**HEBP2 (Heme binding protein 2) in Equus caballus [F6PYH6]**

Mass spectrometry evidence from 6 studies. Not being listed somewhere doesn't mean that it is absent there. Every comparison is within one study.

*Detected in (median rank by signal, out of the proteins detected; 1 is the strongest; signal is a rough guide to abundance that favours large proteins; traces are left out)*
- articular cartilage: rank 540 of 3000 (1 study)
- left atrium: rank 930 of 3100 (3 studies, 890 to 1400)
- right atrium: rank 1100 of 3900 (2 studies, 770 to 1300)
- superficial digital flexor tendon: rank 1300 of 4600 (1 study)
- left ventricle: rank 1200 of 3600 (2 studies, 930 to 1500)
- common digital extensor tendon: rank 1400 of 3800 (1 study)
- right ventricle: rank 1600 of 4600 (1 study)
- deep digital flexor tendon: rank 1600 of 3900 (1 study)
- myofibroblasts: rank 1700 of 3200 (1 study)